== Lyg1, Lysozyme g-like protein 1, Mus musculus [Q9D7Q0] ==

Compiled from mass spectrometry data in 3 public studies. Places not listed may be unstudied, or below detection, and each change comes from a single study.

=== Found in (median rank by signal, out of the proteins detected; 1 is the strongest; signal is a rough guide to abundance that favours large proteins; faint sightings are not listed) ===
saliva [#310 of 2700 (1 study)]
thoracic aorta [#5500 of 7900 (1 study)]

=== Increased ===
proximal tubule megalin deletion vs Cre-negative control, before cardiac arrest and CPR — 24 h urine collections from adult LRP2(fl/fl);apoE-Cre mice — 6.3x (n=2)